**Os02g0236800, Peroxidase in Oryza sativa**

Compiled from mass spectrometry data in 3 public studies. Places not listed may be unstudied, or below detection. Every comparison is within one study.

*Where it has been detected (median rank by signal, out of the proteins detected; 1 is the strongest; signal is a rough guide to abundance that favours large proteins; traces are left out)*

  shoot (Oryza sativa with Rhizoctonia solani) — rank 1500 of 4300 (1 study)
  shoot — rank 1600 of 4300 (1 study)
  leaf — rank 3900 of 7700 (2 studies, 3600 to 4300)

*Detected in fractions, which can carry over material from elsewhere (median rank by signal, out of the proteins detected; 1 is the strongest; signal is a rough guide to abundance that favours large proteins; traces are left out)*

  shoot, extracellular vesicles (Oryza sativa with Rhizoctonia solani) — rank 880 of 3300 (1 study)
  shoot, extracellular vesicles — rank 1100 of 3900 (1 study)